## Aebp1 Adipocyte enhancer-binding protein 1 in Mus musculus

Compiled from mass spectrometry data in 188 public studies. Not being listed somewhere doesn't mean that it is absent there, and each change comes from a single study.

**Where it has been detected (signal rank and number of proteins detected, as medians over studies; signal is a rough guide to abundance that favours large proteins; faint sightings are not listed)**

periodontal ligament | rank 51 of 500 (1 study)
lung fibroblasts | rank 290 of 7100 (1 study)
aortic arch | rank 170 of 1700 (3 studies, 140 to 200)
aorta | rank 260 of 2800 (6 studies, 180 to 490)
thoracic aorta | rank 330 of 4400 (2 studies, 240 to 430)
cerebrospinal fluid | rank 190 of 1500 (6 studies, 140 to 610)
cornea | rank 160 of 1000 (2 studies, 150 to 180)
skin | rank 310 of 2700 (3 studies, 140 to 2200)
cornea (Mus musculus with Homo sapiens) | rank 200 of 830 (1 study)
carotid artery | rank 170 of 300 (1 study)
tendon | rank 570 of 3000 (2 studies, 21 to 1100)
visceral adipose tissue | rank 920 of 6300 (2 studies, 910 to 930)
ascites | rank 470 of 1500 (2 studies, 360 to 580)
aortic root | rank 640 of 2400 (1 study)
fibroblasts | rank 1200 of 7900 (1 study)
circle of Willis | rank 840 of 4000 (1 study)
lymph node fibroblastic reticular cells | rank 720 of 2800 (1 study)
superior mesenteric artery | rank 700 of 2400 (1 study)
fetal liver HSPCs | rank 920 of 3800 (1 study)
tenocytes | rank 1300 of 6200 (1 study)
nucleus pulposus | rank 1100 of 4300 (1 study)
subcutaneous adipose tissue | rank 1500 of 6200 (2 studies, 1400 to 1600)
E0771 cells | rank 1500 of 6000 (1 study)
sciatic nerve | rank 1600 of 5500 (6 studies, 440 to 2600)
C2C12 cells | rank 1900 of 7200 (1 study)
calvarial osteoblasts | rank 1600 of 4800 (1 study)
peripheral nerve | rank 1200 of 2900 (1 study)
forepaw | rank 1400 of 3500 (1 study)
abscess interface (Mus musculus with Staphylococcus aureus) | rank 1200 of 2200 (1 study)
paw skin | rank 2100 of 6900 (2 studies, 1900 to 2200)
pulmonary artery smooth muscle cells | rank 1200 of 2200 (1 study)
diaphragm | rank 2000 of 6100 (1 study)
cancer-associated fibroblasts | rank 1900 of 5500 (1 study)
embryonic fibroblasts | rank 2100 of 6400 (19 studies, middle half 1600 to 2700)
epididymal white adipose tissue | rank 1800 of 4600 (4 studies, 420 to 2700)
muscle-tendon junction | rank 1600 of 3400 (1 study)
subcutaneous white adipose tissue | rank 2200 of 5900 (2 studies, 1800 to 2500)
ovary | rank 2400 of 6900 (2 studies, 1300 to 3400)
lung tumor | rank 2100 of 5500 (1 study)
cecal submucosal edema | rank 1300 of 2100 (1 study)
NIH-3T3 cells | rank 2300 of 5700 (5 studies, 1600 to 3900)
pericytes | rank 2200 of 5000 (1 study)
kidney abscess (Mus musculus with Staphylococcus aureus) | rank 1400 of 2100 (1 study)
MH22a cells | rank 2500 of 6300 (1 study)
glomeruli | rank 3200 of 9700 (1 study)
dorsal root ganglion | rank 3100 of 8800 (2 studies, 2900 to 3200)
back skin | rank 2000 of 3600 (1 study)
mammary xenograft tumor (Homo sapiens with Mus musculus) | rank 3000 of 8100 (1 study)
stomach | rank 2900 of 7700 (3 studies, 2200 to 3000)
skeletal muscle | rank 2100 of 3800 (7 studies, 1600 to 4700)
colon | rank 3200 of 8200 (4 studies, 1900 to 3800)
adipose tissue | rank 2900 of 6500 (1 study)
gonadal adipose tissue | rank 2900 of 6400 (1 study)
colon (Mus musculus with Citrobacter rodentium) | rank 2500 of 4700 (1 study)
B16 cells | rank 2800 of 5600 (1 study)
cortical astrocytes | rank 3000 of 6500 (1 study)
Y1 cells | rank 2300 of 3400 (1 study)
Hepa 1-6 cells | rank 3500 of 7800 (1 study)
splenic red pulp macrophages | rank 3100 of 6400 (1 study)
kidney | rank 3300 of 6600 (8 studies, middle half 2900 to 3800)
lung | rank 3300 of 6500 (12 studies, middle half 2800 to 3600)
Pfa1 cells | rank 2600 of 4100 (1 study)
CLU177 cells | rank 2600 of 4100 (1 study)
soleus muscle | rank 2900 of 4900 (4 studies, 1900 to 3000)
frontal cortex | rank 2700 of 4200 (1 study)
intestine | rank 3800 of 7800 (2 studies, 2700 to 4900)
heart left ventricle | rank 3100 of 5100 (1 study)
ML-1 cells | rank 3600 of 7000 (1 study)
pancreas | rank 3800 of 7400 (2 studies, 2700 to 4800)
ileum | rank 3500 of 6100 (1 study)
neuroblastoma tumor | rank 4100 of 8200 (2 studies, 3800 to 4300)
heart | rank 3300 of 5400 (4 studies, 2600 to 4000)
brown adipose tissue | rank 3500 of 6000 (4 studies, 2600 to 3900)
MEF cells | rank 3300 of 5100 (1 study)
skin fibroblasts | rank 3400 of 5400 (1 study)
proximal colon | rank 3600 of 5900 (1 study)
embryo head | rank 4100 of 7400 (1 study)
distal colon | rank 3800 of 6000 (1 study)
large intestine | rank 4300 of 7300 (1 study)
N9 microglia | rank 4100 of 6300 (1 study)
glomerulus | rank 4600 of 7200 (2 studies, 4100 to 5100)
testis | rank 5700 of 9600 (2 studies, 5000 to 6400)
spleen | rank 5600 of 8300 (1 study)

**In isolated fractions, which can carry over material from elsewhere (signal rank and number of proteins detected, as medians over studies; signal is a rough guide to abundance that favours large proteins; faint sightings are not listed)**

3T3-J2 fibroblasts, culture medium | rank 12 of 1100 (1 study)
mouse embryonic fibroblasts, extracellular vesicles | rank 8 of 380 (1 study)
9091 pancreatic cancer cells, culture medium | rank 33 of 2700 (1 study)
reprogrammed hepatocytes, culture medium | rank 34 of 1700 (1 study)
cancer-associated fibroblasts, culture medium | rank 51 of 3400 (1 study)
C2C12 myotubes, culture medium | rank 44 of 1200 (1 study)
Tm1 cells, culture medium | rank 41 of 940 (1 study)
SCLC cells, extracellular vesicles | rank 67 of 2300 (1 study)
Renca cells, extracellular vesicles | rank 41 of 840 (1 study)
Melan-a cells, culture medium | rank 44 of 850 (1 study)
embryonic fibroblasts, culture medium | rank 80 of 2300 (2 studies, 15 to 150)
MC38 cells, culture medium | rank 130 of 1800 (1 study)
MC3T3-E1 osteoblasts, extracellular vesicles | rank 91 of 650 (1 study)
astrocytes, culture medium | rank 210 of 3400 (1 study)
dermal fibroblasts, culture medium | rank 88 of 510 (3 studies, 37 to 310)
fibroblasts, culture medium | rank 230 of 1900 (2 studies, 200 to 260)
8661 pancreatic cancer cells, culture medium | rank 420 of 2600 (1 study)
B16-F10 cells, extracellular vesicles | rank 400 of 1500 (1 study)
brain endothelial cells, extracellular vesicles | rank 760 of 4900 (1 study)
pancreatic cancer cells, culture medium | rank 650 of 2800 (1 study)
E0771 LM2 cells, plasma membrane | rank 910 of 3300 (1 study)

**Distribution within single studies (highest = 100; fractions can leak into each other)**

tendon 100, muscle-tendon junction 47, skeletal muscle 25
subcutaneous white adipose tissue 100, gonadal adipose tissue 77, stomach 75, lung 67, down to kidney 22
sciatic nerve 100, paw skin 80, dorsal root ganglion 41

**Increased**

conditioned medium of lethally irradiated mouse 3T3-J2 fibroblast feeder cells; low-quality vs standard-quality feeder layer, medium at 6 h: 2.5× (n=3)
conditioned medium of lethally irradiated mouse 3T3-J2 fibroblast feeder cells; low-quality vs standard-quality feeder layer, medium at 16 h: 2.3× (n=3)
aorta of Ldlr-deficient mice; high-fat diet vs regular chow diet, 6 months: 1.6× (n=4)
whole aorta of Srf-floxed mice treated with tamoxifen; smooth muscle Srf knockout vs Cre-negative control: 1.7× (n=6)
C2C12 mouse myotubes; T-cadherin siRNA vs control siRNA: 1.7× (n=4)
EpCAM+ colonic epithelial cells sorted from distal colon of C57BL/6 mice; C. rodentium-attached vs non-attached cells, wild-type infection at 6 dpi: 2.1× (n=3)
EpCAM+ colonic epithelial cells sorted from distal colon of C57BL/6 mice; C. rodentium-attached vs non-attached cells, CRM12 infection at 6 dpi: 2× (n=3)
mouse embryonic fibroblasts and early iPSC colonies during reprogramming with Yamanaka factors; CYLD-deficient vs wild-type, day 3 of reprogramming: 1.6× (n=3)
conditioned Opti-MEM medium (secretome) of doxycycline-induced Cas9 mouse embryonic fibroblasts; Dmxl1 and Dmxl2 double knockout vs control sgRNA: 3.2× (n=5)
epididymal visceral white adipose tissue of mice; 8 weeks high-fat diet vs 8 weeks regular chow: 3.7× (n=5)
epididymal visceral white adipose tissue of mice; 4 weeks high-fat diet then 4 weeks chow vs 8 weeks regular chow: 3.2× (n=5)
NP-40 soluble fraction of left ventricles of 14-17 week old mice; Rbm20 P635L knock-in vs wild type: 1.5× (n=6)
NP-40 soluble fraction of left ventricles of 14-17 week old mice; Rbm20 R636Q knock-in vs wild type: 1.5× (n=6)
kidney of adult mice; unilateral ureteral obstruction vs sham operation: quantified only in UUO (n=5)
kidney of 21-month-old male C57BL/6J mice; young plasma sEV injection vs PBS injection: 1.5× (n=4)
kidney of mice with hepatocyte-specific Uox deletion and control mice; liver-specific Uox knockout vs control: 2.3× (n=6)
liver of male C57BL/6 mice; CCl4 vs olive oil control: 2× (n=3)
livers of adult female mice after 24 h fasting; hepatocyte Tsc1 knockout with RagA GTP vs wild type: 1.8× (n=4)
lung tissue of mice; bleomycin-induced fibrosis at day 28 vs healthy day 0: 2.4× (n=4)
lung tissue of mice; bleomycin vs saline, in Vcan heterozygous mice: 8× (n=3)
lung of adult C57BL/6J mice; bleomycin (21 days) vs PBS, in wild type: 1.8× (n=3)
quiescent primary lung fibroblasts from mice, grown to confluence in culture; 32 °C vs 37 °C, both in 350 mOsm/l medium: 1.7× (n=2)
extracellular vesicles from mouse macrophage cultures; Ba-EVs (periodontitis model) vs control EVs: 1.4× (n=3)
sciatic nerve of 4-week-old male mice; spared nerve injury vs sham surgery, 14 days after: 1.6× (n=6)
superior mesenteric artery of 14-week-old mice; smooth muscle-specific LRP1 knockout vs wild type: 3.1× (n=4)

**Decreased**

small extracellular vesicles from mouse brain endothelial cells; 1 µM angiotensin II vs control: 1.5× (n=3)
decellularized extracellular matrix of colon from mice; DSS colitis day 10 vs healthy: 1.9× (n=5)
serum-free conditioned medium of mouse CT26 colon carcinoma cells; Adam15 knockout vs wild type: 1.5× (n=3)
cultured dorsal root ganglion explants of adult wild-type mice; oxaliplatin (50 uM, 48 h) vs vehicle: 1.6× (n=4)
cultured dorsal root ganglion explants of adult wild-type mice; oxaliplatin (25 uM, 48 h) vs vehicle: 1.6× (n=4)
mouse embryonic fibroblasts and early iPSC colonies during reprogramming with Yamanaka factors; day 3 vs day 0 of reprogramming, wild-type: 3× (n=3)
mouse embryonic fibroblasts and early iPSC colonies during reprogramming with Yamanaka factors; day 3 vs day 0 of reprogramming, CYLD-deficient: 2.2× (n=3)
mouse embryonic fibroblasts with wild-type eIF2α (S/S); 200 nM halofuginone (5 h) vs untreated, in eIF2α S/S cells: 2.2× (n=2)
mouse embryonic fibroblasts with non-phosphorylatable eIF2α (S51A, A/A); 200 nM halofuginone (5 h) vs untreated, in eIF2α A/A cells: 1.8× (n=2)
immortalized mouse embryonic fibroblasts; Lonp1 siRNA knockdown vs non-targeting siRNA, both in Clpp knockout cells: quantified only in CLPP KO (n=3)
intestinal epithelial cells isolated from the colon of mice; wild-type Citrobacter rodentium infection vs uninfected: 1.6× (n=2)
kidney of C57BL/6J mice; 4 weeks vs 1 week of age: 1.6× (n=10)
liver of mice; Coasy ASO vs control ASO, both on CDAHFD: 1.7× (n=6)
liver of male C57BL/6 mice; NPLC0393 vs no NPLC0393, both with CCl4: 1.5× (n=3)
lung of adult C57BL/6J mice; Adh5 knockout vs wild type, both bleomycin-treated: 1.3× (n=3)
allograft tumors of mouse melanoma cells grown in C57BL/6 mice; Ndufs4 knockout vs non-targeting control: 1.6× (n=4)
mouse MIN6 pancreatic beta-cells; Tmed6 knockdown vs control: 1.5× (n=4)
conditioned medium of cultured pancreatic cancer cells derived from KPCP mouse tumors; BB94 vs DMSO: 1.6× (n=3)
paw skin (dermis and epidermis) of C57BL/6J mice; 14-week-old vs 4-week-old females: 1.6× (n=4)
primary hepatocytes isolated from liver of adult male C57BL/6NTac mice and 2D-cultured vs liver of adult male C57BL/6NTac mice; 24 h 2D culture of primary hepatocytes vs whole liver: quantified only in Liver (n=8)

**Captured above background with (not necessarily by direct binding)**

APEX2 proximity-labelling streptavidin pull-downs from mouse C2C12 myoblasts; Twinkle-K320E-APEX2 vs empty vector: quantified only in K320E-APEX2 (n=3)
pull-downs with biotinylated peptides from sciatic nerve axoplasm of mice; R3 peptide pull-down vs A3 control peptide pull-down: quantified only in R3 peptide (n=3)
pull-downs with biotinylated peptides from sciatic nerve axoplasm of mice; R4 peptide pull-down vs N4 control peptide pull-down: quantified only in R4 peptide (n=3)

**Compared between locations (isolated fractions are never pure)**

Mus musculus; dorsal spinal cord vs dorsal root ganglia: quantified only in DRG (n=6)
Mus musculus nuclear extract; kidney vs liver, ZT4: quantified only in Kidney ZT4 (n=3)
Mus musculus membranes; lung vs liver: 13× lower (n=3)
soleus muscle of mice, dissected into parts; tendon vs central muscle: 3.9× higher (n=4)
soleus muscle of mice, dissected into parts; tendon vs muscle-tendon junction: 2.4× higher (n=4)

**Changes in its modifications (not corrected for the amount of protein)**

S182 O-GalNAc glycosylation (Q640N1): submandibular gland of six-month-old male mice; Galnt3 knockout vs wild type: 1.3× lower (n=2)
T1040 O-GalNAc glycosylation (Q640N1): submandibular gland of six-month-old male mice; Galnt3 knockout vs wild type: 1.4× lower (n=2)
T169 O-GalNAc glycosylation (Q640N1): submandibular gland of six-month-old male mice; Galnt3 knockout vs wild type: 1.4× lower (n=2)